## Rattus norvegicus Ncan Neurocan core protein [P55067]

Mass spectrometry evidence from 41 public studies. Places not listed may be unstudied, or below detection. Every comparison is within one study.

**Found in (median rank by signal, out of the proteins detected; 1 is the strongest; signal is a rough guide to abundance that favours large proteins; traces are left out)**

visual cortex	rank 170 of 1900 (1 study)
neocortex	rank 260 of 3300 (1 study)
medial prefrontal cortex	rank 310 of 4500 (1 study)
hippocampus	rank 360 of 4000 (11 studies, middle half 260 to 510)
cerebral cortex	rank 360 of 3900 (1 study)
nucleus accumbens	rank 480 of 5900 (2 studies, 420 to 530)
cerebrospinal fluid	rank 180 of 730 (2 studies, 120 to 240)
frontal cortex	rank 560 of 5800 (2 studies, 370 to 760)
lateral septum	rank 460 of 3800 (1 study)
medial amygdala	rank 520 of 4500 (1 study)
brain	rank 490 of 3100 (8 studies, middle half 420 to 650)
spinal dorsal horn	rank 550 of 1700 (1 study)
spinal cord	rank 1200 of 5500 (4 studies, 790 to 3300)
trigeminal ganglion	rank 1200 of 4800 (1 study)
cortical neurons	rank 3000 of 4700 (1 study)

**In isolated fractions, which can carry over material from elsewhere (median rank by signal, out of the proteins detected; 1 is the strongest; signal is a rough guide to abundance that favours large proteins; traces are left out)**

cortical neurons, cell surface	rank 77 of 830 (1 study)
prefrontal cortex, non-synaptic mitochondria	rank 110 of 960 (1 study)
prefrontal cortex, synaptosomes	rank 220 of 1800 (1 study)
hippocampus, synaptosomes	rank 240 of 2100 (1 study)
prefrontal cortex, synaptosol	rank 220 of 850 (1 study)
hippocampus, synaptoneurosomes	rank 510 of 3800 (1 study)
striatum, membranes	rank 450 of 2400 (1 study)
prefrontal cortex, cytosol	rank 350 of 1200 (1 study)
frontal cortex, synaptosomes	rank 1100 of 6700 (1 study)

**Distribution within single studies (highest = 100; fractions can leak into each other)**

brain 100

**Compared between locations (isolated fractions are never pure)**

Rattus norvegicus; brain vs liver: quantified only in brain (n=3)